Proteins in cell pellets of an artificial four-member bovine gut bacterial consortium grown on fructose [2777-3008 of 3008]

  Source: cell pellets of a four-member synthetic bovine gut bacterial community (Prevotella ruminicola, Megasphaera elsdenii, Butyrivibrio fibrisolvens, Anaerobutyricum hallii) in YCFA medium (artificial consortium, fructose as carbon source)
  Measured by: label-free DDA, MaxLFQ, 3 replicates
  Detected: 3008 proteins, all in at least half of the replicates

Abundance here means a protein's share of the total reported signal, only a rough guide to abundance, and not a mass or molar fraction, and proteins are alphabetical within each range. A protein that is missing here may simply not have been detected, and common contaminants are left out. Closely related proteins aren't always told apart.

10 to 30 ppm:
Id	Protein	Organism
AVO74081.1	nucleotidyltransferase	Megasphaera elsdenii
AVO74161.1	DNA topoisomerase (ATP-hydrolyzing) subunit B	Megasphaera elsdenii
AVO74173.1	tRNA uridine-5-carboxymethylaminomethyl(34) synthesis enzyme MnmG	Megasphaera elsdenii
AVO74267.1	selenium-dependent xanthine dehydrogenase	Megasphaera elsdenii
AVO74524.1	hypothetical protein C6362_06005	Megasphaera elsdenii
AVO74574.1	regulatory protein RecX	Megasphaera elsdenii
AVO74898.1	YbaK/EbsC family protein	Megasphaera elsdenii
AVO74992.1	nitrite/sulfite reductase	Megasphaera elsdenii
SHH13593.1	hypothetical protein SAMN02745229_00324	Butyrivibrio fibrisolvens
SHH42705.1	cell division protein FtsA	Butyrivibrio fibrisolvens
SHH48507.1	hook-length control protein FliK	Butyrivibrio fibrisolvens
SHH68005.1	DNA mismatch repair protein MutS2	Butyrivibrio fibrisolvens
SHI29759.1	transcriptional attenuator, LytR family	Butyrivibrio fibrisolvens
SHI80977.1	hypothetical protein SAMN02745229_03674, partial	Butyrivibrio fibrisolvens
WP_005344024.1	30S ribosomal protein S6	
WP_013063324.1	TonB-dependent receptor	Prevotella ruminicola
WP_013063660.1	energy-dependent translational throttle protein EttA	Prevotella ruminicola
WP_013063714.1	pyridoxamine 5'-phosphate oxidase family protein	Prevotella ruminicola
WP_013063810.1	thioesterase family protein	
WP_013064149.1	nucleoside kinase	Prevotella ruminicola
WP_013064680.1	3-isopropylmalate dehydratase small subunit	
WP_013064748.1	type I DNA topoisomerase	
WP_013064909.1	alpha-glucuronidase	Prevotella ruminicola
WP_013065394.1	histidine acid phosphatase family protein	Prevotella ruminicola
WP_013065587.1	glutamine synthetase	Prevotella ruminicola
WP_013065656.1	neutral zinc metallopeptidase	Prevotella ruminicola
WP_014015054.1	HAD family hydrolase	Megasphaera elsdenii
WP_021906781.1	AbrB/MazE/SpoVT family DNA-binding domain-containing protein	
WP_041385660.1	cytidylate kinase-like family protein	
WP_096239108.1	glutamine--fructose-6-phosphate transaminase (isomerizing)	Anaerobutyricum hallii

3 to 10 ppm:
Id	Name	Organism
AVO73506.1	ferrous iron transport protein A	Megasphaera elsdenii
AVO73582.1	DNA polymerase I	Megasphaera elsdenii
AVO73605.1	CRISPR-associated endonuclease Cas2	Megasphaera elsdenii
AVO73612.1	hypothetical protein C6362_00810	Megasphaera elsdenii
AVO73726.1	penicillin-binding protein 1A	Megasphaera elsdenii
AVO74011.1	PTS glucose transporter subunit IIA	Megasphaera elsdenii
AVO74087.1	DNA gyrase subunit A	Megasphaera elsdenii
AVO74154.1	hydratase	Megasphaera elsdenii
AVO74316.1	carbon starvation protein A	Megasphaera elsdenii
AVO74365.1	exonuclease	Megasphaera elsdenii
AVO74378.1	ArsR family transcriptional regulator	Megasphaera elsdenii
AVO74401.1	cupin domain-containing protein	Megasphaera elsdenii
AVO74458.1	chain-length determining protein	Megasphaera elsdenii
AVO74555.1	hypothetical protein C6362_06200	Megasphaera elsdenii
AVO74693.1	DNA damage-inducible protein D	Megasphaera elsdenii
AVO74775.1	6-carboxytetrahydropterin synthase QueD	Megasphaera elsdenii
AVO74793.1	transcriptional repressor NrdR	Megasphaera elsdenii
AVO74804.1	phenylalanine--tRNA ligase subunit beta	Megasphaera elsdenii
AVO74978.1	hydroxyethylthiazole kinase	Megasphaera elsdenii
AVO74983.1	NAD(+) synthase	Megasphaera elsdenii
AVO75001.1	hypothetical protein C6362_08705	Megasphaera elsdenii
AVO75005.1	DUF3006 domain-containing protein	Megasphaera elsdenii
AVO75070.1	hypothetical protein C6362_09070	Megasphaera elsdenii
AVO75480.1	exopolyphosphatase	Megasphaera elsdenii
AVO75520.1	penicillin-binding protein 2	Megasphaera elsdenii
AVO75526.1	type II toxin-antitoxin system HicB family antitoxin	Megasphaera elsdenii
AVO75538.1	ATP-dependent helicase	Megasphaera elsdenii
CS4B02G069300.1		
SHH03784.1	DNA segregation ATPase FtsK/SpoIIIE, S-DNA-T family	Butyrivibrio fibrisolvens
SHH06891.1	hypothetical protein SAMN02745229_00142	Butyrivibrio fibrisolvens
SHH12410.1	putative aldouronate transport system permease protein	Butyrivibrio fibrisolvens
SHH12516.1	ribonuclease R	Butyrivibrio fibrisolvens
SHH14329.1	type III pantothenate kinase	Butyrivibrio fibrisolvens
SHH14696.1	DNA-binding transcriptional regulator, MarR family	Butyrivibrio fibrisolvens
SHH41222.1	type VII secretion protein EssC, C-terminal domain-containing protein	Butyrivibrio fibrisolvens
SHH41508.1	hypothetical protein SAMN02745229_00384	Butyrivibrio fibrisolvens
SHH41547.1	FHA domain-containing protein	Butyrivibrio fibrisolvens
SHH41953.1	beta-galactosidase	Butyrivibrio fibrisolvens
SHH46321.1	hypothetical protein SAMN02745229_00502	Butyrivibrio fibrisolvens
SHH47168.1	hypothetical protein SAMN02745229_00521	Butyrivibrio fibrisolvens
SHH52459.1	ATP-binding cassette, subfamily B	Butyrivibrio fibrisolvens
SHH52500.1	ATP-binding cassette, subfamily B	Butyrivibrio fibrisolvens
SHH55648.1	beta-glucosidase	Butyrivibrio fibrisolvens
SHH56885.1	PadR family transcriptional regulator, regulatory protein PadR	Butyrivibrio fibrisolvens
SHH69045.1	two-component system, response regulator YesN	Butyrivibrio fibrisolvens
SHH70364.1	hypothetical protein SAMN02745229_00875	Butyrivibrio fibrisolvens
SHH82833.1	Putative peptidoglycan binding domain-containing protein	Butyrivibrio fibrisolvens
SHH83128.1	RNA polymerase sigma factor, sigma-70 family	Butyrivibrio fibrisolvens
SHH87855.1	ATP-binding cassette, subfamily F, uup	Butyrivibrio fibrisolvens
SHH88684.1	DNA mismatch repair protein MutS	Butyrivibrio fibrisolvens
SHH88706.1	DNA mismatch repair protein MutL	Butyrivibrio fibrisolvens
SHH89128.1	LemA protein	Butyrivibrio fibrisolvens
SHH90006.1	Dynamin family protein	Butyrivibrio fibrisolvens
SHH92786.1	DNA-binding transcriptional regulator, XRE family	Butyrivibrio fibrisolvens
SHH93005.1	ATP-dependent Lon protease	Butyrivibrio fibrisolvens
SHH93668.1	conserved hypothetical protein (putative transposase or invertase)	Butyrivibrio fibrisolvens
SHH94113.1	tRNA pseudouridine38-40 synthase	Butyrivibrio fibrisolvens
SHI03380.1	asparagine synthase (glutamine-hydrolysing)	Butyrivibrio fibrisolvens
SHI03481.1	acyl carrier protein	Butyrivibrio fibrisolvens
SHI04456.1	hypothetical protein SAMN02745229_01384	Butyrivibrio fibrisolvens
SHI10706.1	transcriptional regulator, TetR family	Butyrivibrio fibrisolvens
SHI10762.1	Superfamily II DNA or RNA helicase, SNF2 family	Butyrivibrio fibrisolvens
SHI11175.1	2-isopropylmalate synthase	Butyrivibrio fibrisolvens
SHI11242.1	hypothetical protein SAMN02745229_01476	Butyrivibrio fibrisolvens
SHI11783.1	DNA primase	Butyrivibrio fibrisolvens
SHI12648.1	Carbon starvation protein CstA	Butyrivibrio fibrisolvens
SHI12672.1	hypothetical protein SAMN02745229_01552	Butyrivibrio fibrisolvens
SHI15118.1	CoA-substrate-specific enzyme activase, putative	Butyrivibrio fibrisolvens
SHI15204.1	cation-transporting ATPase E	Butyrivibrio fibrisolvens
SHI17437.1	flagellar protein FliS	Butyrivibrio fibrisolvens
SHI17447.1	flagellar hook-associated protein 2	Butyrivibrio fibrisolvens
SHI17657.1	raffinose/stachyose/melibiose transport system permease protein	Butyrivibrio fibrisolvens
SHI18490.1	hypothetical protein SAMN02745229_01926	Butyrivibrio fibrisolvens
SHI20497.1	carboxyl-terminal processing protease	Butyrivibrio fibrisolvens
SHI23001.1	Protein of unknown function	Butyrivibrio fibrisolvens
SHI23108.1	hypothetical protein SAMN02745229_02241	Butyrivibrio fibrisolvens
SHI25246.1	ATP-binding cassette, subfamily B	Butyrivibrio fibrisolvens
SHI26280.1	hypothetical protein SAMN02745229_02550	Butyrivibrio fibrisolvens
SHI26341.1	hypothetical protein SAMN02745229_02558, partial	Butyrivibrio fibrisolvens
SHI27246.1	8-oxo-dGTP pyrophosphatase MutT, NUDIX family	Butyrivibrio fibrisolvens
SHI27284.1	histidinol-phosphatase (PHP family)	Butyrivibrio fibrisolvens
SHI27292.1	GntR family transcriptional regulator	Butyrivibrio fibrisolvens
SHI27323.1	protein of unknown function	Butyrivibrio fibrisolvens
SHI27677.1	hypothetical protein SAMN02745229_02661	Butyrivibrio fibrisolvens
SHI27819.1	ATP-dependent helicase/nuclease subunit B	Butyrivibrio fibrisolvens
SHI28481.1	hypothetical protein SAMN02745229_02765	Butyrivibrio fibrisolvens
SHI28627.1	transcription-repair coupling factor (superfamily II helicase)	Butyrivibrio fibrisolvens
SHI29316.1	PEGA domain-containing protein	Butyrivibrio fibrisolvens
SHI29681.1	beta-glucosidase	Butyrivibrio fibrisolvens
SHI29737.1	alpha-L-fucosidase	Butyrivibrio fibrisolvens
SHI31171.1	hypothetical protein SAMN02745229_02871	Butyrivibrio fibrisolvens
SHI36247.1	DNA polymerase-3 subunit alpha	Butyrivibrio fibrisolvens
SHI39250.1	GntR family transcriptional regulator	Butyrivibrio fibrisolvens
SHI44143.1	hypothetical protein SAMN02745229_03100	Butyrivibrio fibrisolvens
SHI45607.1	sulfate permease, SulP family	Butyrivibrio fibrisolvens
SHI47527.1	Heavy-metal-associated domain-containing protein	Butyrivibrio fibrisolvens
SHI49824.1	exonuclease SbcC	Butyrivibrio fibrisolvens
SHI51848.1	beta-mannosidase	Butyrivibrio fibrisolvens
SHI52717.1	phosphate:Na+ symporter	Butyrivibrio fibrisolvens
SHI60030.1	DNA helicase-2 / ATP-dependent DNA helicase PcrA	Butyrivibrio fibrisolvens
SHI67130.1	DNA-binding transcriptional regulator, PadR family	Butyrivibrio fibrisolvens
SHI70073.1	iron(III) transport system permease protein	Butyrivibrio fibrisolvens
SHI78513.1	hypothetical protein SAMN02745229_03625	Butyrivibrio fibrisolvens
SHI90257.1	16S rRNA (cytosine967-C5)-methyltransferase	Butyrivibrio fibrisolvens
SHI93555.1	ABC-type glycerol-3-phosphate transport system, permease component	Butyrivibrio fibrisolvens
SHI93783.1	multiple sugar transport system permease protein	Butyrivibrio fibrisolvens
SHI98221.1	hypothetical protein SAMN02745229_03931	Butyrivibrio fibrisolvens
SHJ06799.1	hypothetical protein SAMN02745229_04052	Butyrivibrio fibrisolvens
SHJ10293.1	ATP-binding cassette, subfamily B	Butyrivibrio fibrisolvens
SHJ10721.1	Transcriptional regulator, contains XRE-family HTH domain	Butyrivibrio fibrisolvens
SHJ13126.1	hypothetical protein SAMN02745229_04136	Butyrivibrio fibrisolvens
SHJ13168.1	Transposase DDE domain-containing protein	Butyrivibrio fibrisolvens
WP_005347554.1	50S ribosomal protein L30	
WP_013063111.1	methionine synthase	Prevotella ruminicola
WP_013063280.1	anaerobic ribonucleoside-triphosphate reductase	
WP_013063341.1	DNA polymerase I	Prevotella ruminicola
WP_013063345.1	MerR family transcriptional regulator	
WP_013063385.1	hypothetical protein	Prevotella ruminicola
WP_013063425.1	glycoside hydrolase family 2 protein	Prevotella ruminicola
WP_013063432.1	TonB-dependent receptor	Prevotella ruminicola
WP_013063513.1	30S ribosomal protein S15	
WP_013063548.1	sulfur carrier protein ThiS	
WP_013063824.1	glycoside hydrolase family 92 protein	Prevotella ruminicola
WP_013063829.1	cob(I)yrinic acid a,c-diamide adenosyltransferase	
WP_013063844.1	pantetheine-phosphate adenylyltransferase	
WP_013063857.1	DUF4954 family protein	
WP_013063869.1	MarR family transcriptional regulator	Prevotella ruminicola
WP_013063883.1	RagB/SusD family nutrient uptake outer membrane protein	Prevotella ruminicola
WP_013063906.1	beta-glucosidase	Prevotella ruminicola
WP_013063918.1	glutamine synthetase	
WP_013063925.1	HU family DNA-binding protein	Prevotella ruminicola
WP_013063955.1	SusC/RagA family TonB-linked outer membrane protein	Prevotella ruminicola
WP_013063967.1	peptide chain release factor 3	
WP_013064055.1	hypothetical protein	Prevotella ruminicola
WP_013064104.1	heavy metal-binding domain-containing protein	
WP_013064375.1	hypothetical protein	Prevotella ruminicola
WP_013064408.1	glutamate 5-kinase	
WP_013064472.1	beta-glucosidase BglX	
WP_013064516.1	helix-turn-helix domain-containing protein	Prevotella ruminicola
WP_013064528.1	preprotein translocase subunit SecG	
WP_013064588.1	SusC/RagA family TonB-linked outer membrane protein	
WP_013064631.1	DNA gyrase subunit A	Prevotella ruminicola
WP_013064675.1	DUF4842 domain-containing protein	Prevotella ruminicola
WP_013064774.1	glycosyl transferase	Prevotella ruminicola
WP_013064799.1	surface protein	Prevotella ruminicola
WP_013064904.1	DUF4924 family protein	
WP_013064962.1	hypothetical protein	Prevotella ruminicola
WP_013064998.1	thiamine phosphate synthase	Prevotella ruminicola
WP_013065288.1	TonB-dependent receptor	Prevotella ruminicola
WP_013065311.1	deoxynucleoside kinase	
WP_013065315.1	F0F1 ATP synthase subunit B	
WP_013065362.1	GNAT family N-acetyltransferase	Prevotella ruminicola
WP_013065371.1	nucleotidyltransferase domain-containing protein	Prevotella ruminicola
WP_013065552.1	hypothetical protein	Prevotella ruminicola
WP_013065719.1	acyltransferase	
WP_013065744.1	arabinogalactan endo-1,4-beta-galactosidase	Prevotella ruminicola
WP_021906718.1	IMP dehydrogenase	
WP_041385515.1	signal peptide peptidase SppA	Prevotella ruminicola
WP_041385601.1	AAA family ATPase	Prevotella ruminicola
WP_041385637.1	LysM peptidoglycan-binding domain-containing protein	Prevotella ruminicola
WP_041385964.1	tetratricopeptide repeat protein	Prevotella ruminicola
WP_041385970.1	four helix bundle protein	Prevotella ruminicola
WP_041386318.1	TonB-dependent receptor	Prevotella ruminicola
WP_041386364.1	hypothetical protein	Prevotella ruminicola
WP_041386412.1	TonB-dependent receptor	Prevotella ruminicola
WP_041386419.1	hypothetical protein	Prevotella ruminicola
WP_041386442.1	putative toxin-antitoxin system toxin component, PIN family	Prevotella ruminicola
WP_049769142.1	hypothetical protein	Prevotella ruminicola
WP_049769184.1	TonB-dependent receptor	Prevotella ruminicola
WP_080517161.1	DUF1254 domain-containing protein	Prevotella ruminicola
WP_096240334.1	ATP-dependent chaperone ClpB	
WP_096241700.1	DNA-directed RNA polymerase subunit beta	
WP_139294854.1	hypothetical protein	
WP_143040020.1	hypothetical protein	Prevotella ruminicola
WP_143040066.1	TonB-dependent receptor	Prevotella ruminicola
WP_143040070.1	type II toxin-antitoxin system RelE/ParE family toxin	Prevotella ruminicola
WP_143040094.1	xanthan lyase	Prevotella ruminicola

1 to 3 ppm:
Gene or accession	Description	Organism
SHH42362.1	NADPH-dependent glutamate synthase beta chain	Butyrivibrio fibrisolvens
SHH47385.1	spermidine/putrescine transport system permease protein	Butyrivibrio fibrisolvens
SHH85254.1	Putative transposase, YhgA-like	Butyrivibrio fibrisolvens
SHH92926.1	Methyltransferase domain-containing protein	Butyrivibrio fibrisolvens
SHH94021.1	Right handed beta helix region	Butyrivibrio fibrisolvens
SHI03235.1	ABC-type bacteriocin/lantibiotic exporter, contains an N-terminal double-glycine peptidase domain	Butyrivibrio fibrisolvens
SHI11699.1	LPXTG-motif cell wall anchor domain-containing protein	Butyrivibrio fibrisolvens
SHI25168.1	ribonucleoside-triphosphate reductase class III catalytic subunit	Butyrivibrio fibrisolvens
SHI27813.1	DNA helicase/exodeoxyribonuclease V, subunit A	Butyrivibrio fibrisolvens
SHI35517.1	Glycosyltransferase family 36	Butyrivibrio fibrisolvens
SHI35566.1	hypothetical protein SAMN02745229_02957	Butyrivibrio fibrisolvens
SHI58621.1	DNA polymerase-3 subunit alpha	Butyrivibrio fibrisolvens
SHI80201.1	ABC-2 type transport system permease protein	Butyrivibrio fibrisolvens
SHI95733.1	glutamate synthase (ferredoxin)	Butyrivibrio fibrisolvens
SHJ02094.1	hypothetical protein SAMN02745229_03982	Butyrivibrio fibrisolvens
WP_013063255.1	glutamate synthase large subunit	Prevotella ruminicola
WP_013064740.1	DUF4922 domain-containing protein	Prevotella ruminicola
WP_013064947.1	ATP-binding protein	Prevotella ruminicola
WP_013065530.1	TonB-dependent receptor	Prevotella ruminicola
WP_014017050.1	multidrug efflux RND transporter permease subunit	Megasphaera elsdenii
WP_041386015.1	hypothetical protein	Prevotella ruminicola
WP_049769166.1	TonB-dependent receptor	
WP_080517173.1	leucine-rich repeat protein	Prevotella ruminicola
WP_096239388.1	carbamoyl-phosphate synthase large subunit	Anaerobutyricum hallii

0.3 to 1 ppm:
Gene or accession	Protein name
WP_013063195.1	TonB-dependent receptor